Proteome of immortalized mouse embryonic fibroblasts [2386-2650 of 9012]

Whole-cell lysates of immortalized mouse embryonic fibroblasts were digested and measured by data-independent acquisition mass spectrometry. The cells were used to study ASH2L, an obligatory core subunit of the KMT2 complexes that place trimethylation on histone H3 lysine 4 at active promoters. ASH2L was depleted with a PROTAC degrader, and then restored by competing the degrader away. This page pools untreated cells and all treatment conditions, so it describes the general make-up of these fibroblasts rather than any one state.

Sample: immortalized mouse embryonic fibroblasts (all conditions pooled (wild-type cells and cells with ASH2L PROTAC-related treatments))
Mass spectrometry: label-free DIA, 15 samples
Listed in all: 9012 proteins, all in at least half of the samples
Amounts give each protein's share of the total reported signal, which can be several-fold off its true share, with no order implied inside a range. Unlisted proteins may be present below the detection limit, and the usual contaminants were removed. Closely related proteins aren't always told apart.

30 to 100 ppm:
Acap3
Aco1
Acp6
Adissp
Afg3l2
Aip
Aldh9a1
Arhgap24
Arhgef1
Arhgef17
Arpc1a
Arpc5l
Arpin
Atad3a
Atg2a
Atg3
Atp6v1c1
Atp6v1f
Atp6v1h
Aurkb
Bcat2
Blvrb
Bop1
Brd2
Brd4
Brk1
Casp8
Cbr1
Ccdc9
Cd47
Cdkn2b
Cep89
Cers5
Chmp1a
Chmp1b2
Chmp2a
Cisd3
Cldnd1
Clns1a
Clptm1
Cnot2
Copz2
Coq7
Crkl
Cst3
Cstf2t
Ctbp1
Cttnbp2nl
Cyld
Cyp51a1
Dag1
Dapk3
Dctn6
Ddx23
Degs1
Dhfr
Dhodh
Dhx8
Dis3
Dkc1
Dnajc5
Dnajc7
Dnttip2
Dock11
Dok1
Dph2
Dtymk
Dusp12
Dusp3
Dym
Ebna1bp2
Eef1a2
Efhd1
Efhd2
Efl1
Ehbp1l1
Eif2b4
Eif2b5
Elmo2
Elp3
Entpd5
Epb41
Exd2
Fads2
Fam120c
Fdxr
Fech
Fhip2a
Flot1
Fndc3b
Fryl
Galk2
Gatad2b
Gba1
Gen1
Gfm1
Gga1
Gga2
Gja1
Gmppa
Gmpr2
Grwd1
Gtpbp1
Haus3
Hccs
Herc1
Hibadh
Hnrnpul1
Hoxd13
Hp1bp3
Hs2st1
Huwe1
Iars2
Igf1r
Il1rap
Ist1
Jagn1
Jup
Kansl3
Kdsr
Kifbp
Klc4
Klhdc4
Kntc1
Krr1
Ldah
Letm1
Lmf2
Lnpk
Lyar
Lyrm1
Lyrm4
Magi3
Map2k4
Map4k5
Mcts2
Mcu
Mrpl13
Mrpl46
Mrps18b
Mrps21
Mrps27
Msmo1
Mta2
Mta3
Mtarc2
Nbas
Ncbp2
Nckipsd
Ndufb7
Ndufv3
Necap2
Nek7
Nherf1
Nipsnap2
Nradd
Nras
Nsun5
Nudt2
Nup160
Ogt
Os9
Osbp
Otud6b
P10404 (MLV-related proviral Env polyprotein)
Pak1
Pcyt2
Pecr
Pef1
Pelo
Pex14
Pi4k2a
Pik3c2a
Pik3ca
Pik3cb
Pkn2
Plcb3
Plekhh2
Plgrkt
Plin2
Pmpca
Pnkp
Pno1
Polk
Polr2l
Ppm1a
Prkag1
Prkci
Prpf4
Ptgr1
Pura
Pus10
Pvr
Rab8b
Rad50
Rae1
Rars2
Relch
Rexo1
Ripk2
Rmdn3
Rpa2
Rpa3
Rraga
Rsbn1
Rtn4ip1
Samd4a
Scfd1
Scyl1
Sdf2l1
Selenof
Senp3
Setd1a
Sfr1
Skic8
Smad3
Smchd1
Smu1
Smyd5
Sntb2
Snx15
Snx27
Snx30
Son
Srpra
Srrm1
Ssu72
Stam2
Stn1
Strn4
Stxbp1
Supt7l
Synpo
Taf8
Taok2
Thoc1
Timm8b
Timm9
Tmem106b
Tmem87a
Tmx2
Tpx2
Trpm7
Trps1
Tubg1
Uba5
Ubl4a
Ublcp1
Usp19
Utp20
Vrk2
Wdr12
Wdr77
Wdr81
Wfs1
Wipf1
Wwc1
Xrcc5
Xrn2
Yif1a
Yif1b
Yipf5
Yme1l1
Zbed5
Zdhhc20